RPS8 (Small ribosomal subunit protein eS8) in Homo sapiens [P62241] (entries 1 to 281 of 1407)

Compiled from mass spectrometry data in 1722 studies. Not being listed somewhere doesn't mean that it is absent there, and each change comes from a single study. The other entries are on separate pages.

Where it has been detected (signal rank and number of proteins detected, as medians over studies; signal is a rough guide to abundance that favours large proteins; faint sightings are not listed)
HEK293A cells	rank 7 of 4400 (1 study)
spleen	rank 14 of 3200 (1 study)
SK-MEL-2 cells	rank 31 of 6600 (1 study)
QBI-293 cells	rank 33 of 7000 (1 study)
SCaBER cells	rank 31 of 5400 (1 study)
KM12C cells	rank 35 of 6800 (1 study)
iPSC-derived cardiomyocyte differentiation culture	rank 29 of 4400 (1 study)
HD-MB03 cells	rank 32 of 4300 (2 studies, 17 to 46)
Flp-In 293 cells	rank 42 of 7700 (1 study)
rectal cancer	rank 32 of 4000 (1 study)
KM12SM cells	rank 42 of 6700 (1 study)
prostate cancer organoids	rank 45 of 7100 (1 study)
HEK293 Flp-In cells	rank 52 of 8400 (1 study)
iPSC-derived midbrain progenitor cells	rank 47 of 6700 (1 study)
OV81.2 cells	rank 52 of 7200 (1 study)
Flp-In T-REx 293 cells	rank 56 of 8300 (1 study)
SK-N-BE(2)-C cells	rank 43 of 4700 (1 study)
LPS141 cells	rank 52 of 6600 (1 study)
lymphoma cell lines	rank 67 of 9100 (1 study)
HMEC-1 cells	rank 41 of 3300 (1 study)
LS174T cells	rank 49 of 4700 (2 studies, 14 to 84)
glioma stem cells	rank 60 of 7000 (3 studies, 55 to 200)
EGI-1 cells	rank 55 of 5800 (1 study)
NT2-D1 cells	rank 51 of 4800 (1 study)
olfactory neuroepithelial cells	rank 42 of 2900 (1 study)
intermediate monocytes	rank 50 of 4100 (1 study)
LS180 cells	rank 83 of 11000 (1 study)
1321N1 cells	rank 83 of 11000 (1 study)
cholangiocytes	rank 73 of 7500 (1 study)
kidney endothelial cells	rank 78 of 8500 (1 study)
OV231 cells	rank 72 of 7200 (1 study)
hematopoietic stem cells	rank 51 of 3500 (1 study)
H9 embryonic stem cells	rank 59 of 4600 (1 study)
MOLT-16 cells	rank 51 of 3400 (1 study)
NLF cells	rank 53 of 3600 (1 study)
RCC4 cells	rank 73 of 6300 (1 study)
lung endothelial cells	rank 86 of 8500 (1 study)
H1299 cells	rank 81 of 7300 (3 studies, 50 to 540)
brain endothelial cells	rank 88 of 8500 (1 study)
trophectoderm-like cells	rank 90 of 8600 (1 study)
blood outgrowth endothelial cells	rank 89 of 8300 (1 study)
exocrine pancreas	rank 74 of 5800 (2 studies, 58 to 91)
Huh7 cells	rank 80 of 6500 (14 studies, middle half 51 to 130)
IMR-90 cells	rank 86 of 7500 (1 study)
H4 cells	rank 72 of 5100 (1 study)
SCC61 cells	rank 58 of 3300 (1 study)
OVCAR-3 cells	rank 88 of 7300 (3 studies, 82 to 130)
PSN1 cells	rank 97 of 8900 (1 study)
Huh7 cells (Homo sapiens with Dengue virus)	rank 44 of 1800 (1 study)
A375R cells	rank 80 of 5600 (1 study)
melanoma	rank 92 of 7300 (3 studies, 54 to 200)
SK-HEP-1 cells	rank 65 of 3600 (1 study)
T-REx-293 cells	rank 91 of 7100 (2 studies, 69 to 110)
MV4-11 cells	rank 86 of 6300 (6 studies, 42 to 290)
NBL-S cells	rank 68 of 3900 (1 study)
RD cells	rank 96 of 7700 (2 studies, 41 to 150)
double-positive cells	rank 84 of 5800 (1 study)
BJ-5ta cells	rank 89 of 6400 (1 study)
BE(2)-C cells	rank 82 of 5400 (2 studies, 70 to 95)
H1944 cells	rank 58 of 2700 (1 study)
CD8+ CAR-T cells	rank 90 of 6400 (1 study)
telencephalic organoids	rank 87 of 5900 (1 study)
aortic smooth muscle cells	rank 83 of 5300 (1 study)
Huh7 cells (Homo sapiens with Zika virus)	rank 49 of 1800 (1 study)
MD55A3 cells	rank 100 of 7700 (1 study)
liver endothelial cells	rank 110 of 8400 (1 study)
MDA-MB-415 cells	rank 74 of 4000 (1 study)
Purkinje cells	rank 68 of 3400 (1 study)
neurons	rank 90 of 5800 (1 study)
MUTZ-3 cells	rank 77 of 4200 (1 study)
HT-1080 cells	rank 85 of 5000 (5 studies, 38 to 130)
microglia	rank 100 of 7200 (1 study)
HT-29 cells	rank 100 of 7100 (6 studies, 81 to 620)
Huh7 cells (Homo sapiens with Poliovirus)	rank 51 of 1800 (1 study)
iPSC-derived dopaminergic neurons	rank 110 of 8800 (1 study)
HMy2.C1R cells	rank 110 of 7700 (1 study)
skin organoid epidermis	rank 100 of 7100 (1 study)
neural progenitor cells	rank 93 of 5700 (5 studies, 36 to 1000)
cardiac endothelial cells	rank 110 of 8400 (1 study)
H441 cells	rank 110 of 7600 (3 studies, 86 to 1100)
A431 cells	rank 98 of 6200 (4 studies, 66 to 300)
CCRF-CEM cells	rank 76 of 3600 (1 study)
SW620 cells	rank 90 of 5000 (6 studies, 33 to 240)
hCMEC/D3 cells	rank 94 of 5500 (2 studies, 70 to 120)
SK-MEL-147 cells	rank 110 of 8000 (1 study)
induced hepatocytes	rank 98 of 5900 (1 study)
Ramos cells	rank 86 of 4500 (5 studies, 39 to 180)
teratoma	rank 75 of 3400 (1 study)
NCI-H1650 cells	rank 75 of 3300 (1 study)
DAOY cells	rank 100 of 5900 (2 studies, 60 to 140)
HUVEC-CS cells	rank 100 of 5900 (1 study)
imBMEP-A cells	rank 77 of 3500 (1 study)
iPSC-derived endothelial cells	rank 110 of 6700 (1 study)
K562 cells	rank 100 of 5900 (24 studies, middle half 64 to 190)
PC-3 and PC-3M cells	rank 69 of 2600 (1 study)
HCC1937 cells	rank 86 of 4100 (1 study)
NCH82 cells	rank 69 of 2600 (1 study)
HCT-15 cells	rank 100 of 5900 (2 studies, 37 to 170)
JHOC-5 cells	rank 110 of 6900 (2 studies, 46 to 180)
HAP1 cells	rank 120 of 7000 (12 studies, middle half 74 to 300)
liver sinusoidal endothelial cells	rank 110 of 6800 (1 study)
colon goblet cells	rank 110 of 6800 (1 study)
A375 cells	rank 100 of 5600 (16 studies, middle half 83 to 150)
transplanted colon organoids	rank 96 of 4700 (1 study)
A549 cells (Homo sapiens with Influenza A virus)	rank 120 of 7100 (4 studies, 93 to 290)
LP-1 cells	rank 130 of 8100 (1 study)
tumor pericytes	rank 110 of 5600 (1 study)
OPM-2 cells	rank 130 of 8100 (1 study)
LS1034 cells	rank 130 of 7900 (1 study)
BLM cells	rank 120 of 7700 (1 study)
jejunal enteroids	rank 120 of 6700 (1 study)
SK-N-SH cells (Homo sapiens with West Nile virus)	rank 81 of 3200 (1 study)
AC16 cells (Homo sapiens with Severe acute respiratory syndrome coronavirus 2)	rank 95 of 4400 (1 study)
pancreatic cancer cells	rank 110 of 6300 (3 studies, 31 to 460)
SUP-T1 cells	rank 75 of 2700 (2 studies, 64 to 86)
Panc 10.05 cells	rank 110 of 5500 (1 study)
ChiPS4 cells	rank 90 of 3900 (1 study)
neural stem cells	rank 130 of 8400 (2 studies, 71 to 200)
H226 cells	rank 82 of 3100 (1 study)
colon cancer cells	rank 120 of 6100 (1 study)
A2780 cells	rank 120 of 6100 (4 studies, 81 to 460)
SK-MEL-239 cells	rank 100 of 4700 (1 study)
AML blasts	rank 110 of 5800 (2 studies, 28 to 200)
mobilized peripheral blood CD34+ cells	rank 140 of 8300 (1 study)
AGS cells	rank 110 of 5300 (3 studies, 100 to 130)
OECM-1 cells	rank 120 of 6700 (1 study)
JSQ-3 cells	rank 86 of 3300 (1 study)
THP-1 cells (Homo sapiens with Semliki Forest virus)	rank 110 of 4900 (1 study)
ECRF24 cells	rank 87 of 3300 (1 study)
HBEC3-KT cells	rank 100 of 4600 (1 study)
JeKo-1 cells	rank 110 of 5500 (1 study)
HEK293 cells	rank 110 of 5400 (53 studies, middle half 78 to 190)
OMM2.5 cells	rank 89 of 3400 (1 study)
leukemic stem/progenitor cells	rank 140 of 7800 (1 study)
NCI-H2030 cells	rank 120 of 5600 (2 studies, 59 to 170)
HK-2 cells (Homo sapiens with Severe acute respiratory syndrome coronavirus 2)	rank 100 of 4300 (1 study)
EA.hy926 cells	rank 140 of 7900 (2 studies, 34 to 240)
gingival fibroblasts (Homo sapiens with Human alphaherpesvirus 1)	rank 110 of 5200 (1 study)
P12-ICHIKAWA cells	rank 90 of 3300 (1 study)
HL-60 cells	rank 110 of 4600 (6 studies, 42 to 520)
NCI-H23 cells	rank 120 of 5400 (2 studies, 65 to 170)
cultured cancer cells	rank 140 of 8300 (1 study)
induced pluripotent stem cells	rank 130 of 7000 (20 studies, middle half 46 to 180)
DU145 cells	rank 130 of 6200 (2 studies, 120 to 130)
SUM159PT cells	rank 120 of 5600 (6 studies, 39 to 820)
SW480 cells	rank 130 of 6500 (9 studies, middle half 99 to 210)
GAMG cells	rank 140 of 7000 (2 studies, 70 to 200)
HEL cells	rank 120 of 5500 (1 study)
HPDE cells	rank 82 of 2500 (1 study)
adipose-derived stem cells	rank 91 of 3100 (1 study)
ACHN cells	rank 96 of 3400 (1 study)
activated CD4+ T cells	rank 98 of 3400 (1 study)
SW48 cells	rank 97 of 3400 (1 study)
patient-derived tumoroids	rank 140 of 6600 (1 study)
SK-N-SH cells (Homo sapiens with Severe acute respiratory syndrome coronavirus 2)	rank 110 of 4600 (1 study)
DLD-1 cells	rank 100 of 3800 (9 studies, middle half 77 to 120)
PL45 cells	rank 84 of 2500 (1 study)
HPNE cells	rank 120 of 4900 (1 study)
CHLA-266 cells	rank 89 of 2700 (1 study)
SK-N-SH cells	rank 98 of 3300 (1 study)
HepG2 cells	rank 130 of 5700 (22 studies, middle half 110 to 170)
U251 cells	rank 130 of 5400 (3 studies, 24 to 440)
SKOV3-IP1 cells	rank 140 of 6300 (1 study)
SK-N-BE(2) cells	rank 140 of 6600 (2 studies, 85 to 190)
blastocyst	rank 130 of 5800 (1 study)
HUVEC	rank 140 of 6000 (7 studies, 110 to 450)
naive T cells	rank 130 of 5400 (1 study)
MEG-01 cells	rank 150 of 7300 (2 studies, 46 to 260)
SH-SY5Y cells	rank 150 of 7100 (16 studies, middle half 93 to 520)
MelJuSo cells	rank 130 of 5000 (2 studies, 110 to 140)
ERα-CALUX cells	rank 120 of 4700 (1 study)
H292 cells	rank 74 of 1700 (1 study)
HPB-ALL cells	rank 100 of 3200 (1 study)
embryonic stem cells	rank 150 of 7100 (6 studies, 37 to 790)
colorectal adenoma	rank 130 of 5200 (2 studies, 97 to 160)
HSB-2 cells	rank 100 of 3300 (1 study)
SK-N-SH cells (Homo sapiens with Japanese encephalitis virus)	rank 100 of 3200 (1 study)
A1847 cells	rank 120 of 4400 (1 study)
MIA PaCa-2 cells	rank 130 of 5100 (13 studies, middle half 81 to 230)
OCI-AML3 cells	rank 120 of 4300 (3 studies, 38 to 250)
lung adenocarcinoma cells	rank 140 of 5600 (3 studies, 96 to 250)
PEER cells	rank 110 of 3400 (1 study)
MOLM-13 cells	rank 130 of 4800 (4 studies, 50 to 270)
Jurkat cells	rank 130 of 5000 (20 studies, middle half 86 to 200)
hepatic stellate cells	rank 150 of 6400 (1 study)
CHP-212 cells	rank 82 of 1900 (1 study)
iPSC-derived astrocytes	rank 160 of 6800 (4 studies, 65 to 730)
LN-18 cells	rank 91 of 2300 (1 study)
NCI-H660 cells	rank 190 of 9500 (1 study)
CD34+ hematopoietic stem/progenitor cells	rank 160 of 7000 (1 study)
metastatic pancreatic ductal adenocarcinoma tumor	rank 160 of 7000 (1 study)
ES-2 cells	rank 140 of 4800 (1 study)
enteroids	rank 160 of 6300 (1 study)
HCT116 cells	rank 140 of 5100 (34 studies, middle half 96 to 290)
melanoma tumor	rank 100 of 2700 (1 study)
LNCaP cells	rank 140 of 5000 (8 studies, middle half 120 to 190)
SK-MEL-28 cells	rank 160 of 7000 (2 studies, 140 to 190)
RKO cells	rank 140 of 5200 (9 studies, middle half 120 to 170)
hTERT RPE-1 cells	rank 170 of 7100 (3 studies, 120 to 610)
low-grade serous ovarian cancer cells	rank 120 of 3400 (1 study)
brain microvascular endothelial cells	rank 140 of 4900 (5 studies, 120 to 170)
pluripotent stem cells	rank 150 of 5600 (1 study)
lentoid bodies	rank 180 of 8700 (1 study)
SUIT-2 cells	rank 95 of 2300 (2 studies, 80 to 110)
gingival epithelial cells	rank 67 of 1100 (1 study)
skin-derived mast cells	rank 130 of 4100 (1 study)
SK-N-BE(2) cells (Homo sapiens with Human alphaherpesvirus 3)	rank 150 of 5600 (1 study)
Caki-2 cells	rank 92 of 2100 (2 studies, 87 to 97)
trophectoderm stem cells	rank 110 of 3000 (1 study)
CD4+ CAR-T cells	rank 140 of 5100 (1 study)
KGN cells	rank 130 of 4100 (3 studies, 120 to 220)
HK-2 cells	rank 140 of 4600 (2 studies, 120 to 160)
T24 cells	rank 140 of 4400 (4 studies, 69 to 360)
hTERT-BJ-5ta fibroblasts	rank 99 of 2300 (1 study)
T cells	rank 130 of 3700 (7 studies, 42 to 700)
MFM223 and MDA-MB-231 cells	rank 180 of 6900 (1 study)
VCaP cells	rank 170 of 6300 (2 studies, 150 to 180)
Panc-1 cells	rank 160 of 5300 (9 studies, middle half 94 to 320)
MCF7 cells	rank 140 of 4100 (38 studies, middle half 95 to 220)
HEK293T cells	rank 150 of 4700 (50 studies, middle half 83 to 240)
small airway	rank 110 of 2600 (1 study)
liver metastasis	rank 180 of 7000 (1 study)
pancreas	rank 130 of 3600 (6 studies, 58 to 280)
mesenchymal stem cells	rank 150 of 4800 (4 studies, 39 to 250)
iPSC-derived cardiac cells	rank 180 of 6800 (1 study)
NCI-H1975 cells	rank 160 of 5500 (2 studies, 140 to 190)
C1R cells	rank 100 of 2200 (1 study)
A549 cells (Homo sapiens with Influenza B virus)	rank 160 of 5300 (1 study)
OCI-AML2 cells	rank 160 of 5200 (2 studies, 51 to 270)
Merkel cell carcinoma xenograft tumor (Homo sapiens with Mus musculus)	rank 230 of 11000 (1 study)
endothelial colony forming cells	rank 200 of 8300 (1 study)
SCC-25 cells	rank 130 of 3300 (1 study)
BT-20 cells	rank 170 of 6000 (2 studies, 55 to 290)
PEO1 cells	rank 180 of 6300 (1 study)
gastric cancer cell lines	rank 200 of 7500 (1 study)
memory T cells	rank 170 of 5500 (1 study)
THP-1 cells	rank 150 of 4400 (20 studies, middle half 85 to 220)
brain organoids (Homo sapiens with Oropouche virus)	rank 160 of 5200 (1 study)
A549 cells	rank 180 of 6200 (33 studies, middle half 130 to 330)
NIH:OVCAR-3 cells	rank 160 of 4900 (1 study)
Hs 766T cells	rank 110 of 2400 (2 studies, 100 to 120)
SQ20B cells	rank 130 of 3200 (1 study)
IGROV1 cells	rank 170 of 5200 (1 study)
786-O cells	rank 93 of 1600 (3 studies, 76 to 250)
MCF10A cells	rank 140 of 3400 (11 studies, middle half 92 to 200)
induced regulatory T cells	rank 140 of 3500 (1 study)
aortic endothelial cells	rank 180 of 6100 (2 studies, 91 to 270)
naive B cells	rank 130 of 3300 (2 studies, 110 to 160)
C3A cells	rank 140 of 3400 (1 study)
LUHMES cells	rank 160 of 4700 (2 studies, 92 to 230)
pancreatic islets	rank 160 of 4700 (3 studies, 25 to 420)
MM.1S cells	rank 180 of 5600 (8 studies, middle half 110 to 340)
Huh7 xenograft tumor (Homo sapiens with Mus musculus)	rank 160 of 4400 (1 study)
Expi293F cells	rank 140 of 3400 (1 study)
HFF-1 cells	rank 160 of 4700 (4 studies, 130 to 240)
iPSC-derived neurons	rank 200 of 6800 (6 studies, 59 to 270)
2102Ep cells	rank 140 of 3200 (1 study)
OE33 cells	rank 160 of 4600 (2 studies, 110 to 210)
LOUCY cells	rank 150 of 3600 (1 study)
cerebral organoids	rank 180 of 5400 (9 studies, middle half 120 to 270)
A431/CCKBR cells	rank 140 of 3500 (1 study)
neural stem cell spheroids	rank 120 of 2600 (1 study)
OVCAR-8 cells	rank 190 of 6000 (3 studies, 120 to 350)
ALL-SIL cells	rank 140 of 3300 (1 study)
SW1990 cells	rank 200 of 7000 (1 study)
RPTEC/TERT1 cells	rank 140 of 3300 (2 studies, 95 to 190)
HGEK-16 gingival keratinocytes	rank 140 of 3100 (1 study)
cardiac microtissue	rank 140 of 3300 (1 study)
CD34+ bone marrow cells	rank 160 of 4100 (1 study)
olfactory mucosa	rank 140 of 3300 (1 study)
N/TERT keratinocytes	rank 170 of 4700 (1 study)
H460 cells	rank 180 of 4800 (2 studies, 110 to 240)
peripheral blood leukemia cells	rank 190 of 5600 (3 studies, 180 to 200)
keratinocytes	rank 160 of 4100 (6 studies, 46 to 410)
MO3.13 cells	rank 110 of 1800 (4 studies, 42 to 710)
placenta barrier model	rank 210 of 7000 (1 study)
KARPAS-45 cells	rank 150 of 3400 (1 study)
endometrium	rank 160 of 4000 (1 study)
MKL-1 cells (Homo sapiens with Merkel cell polyomavirus)	rank 160 of 3900 (1 study)
thymus	rank 140 of 3100 (1 study)
D283 Med cells	rank 250 of 9600 (1 study)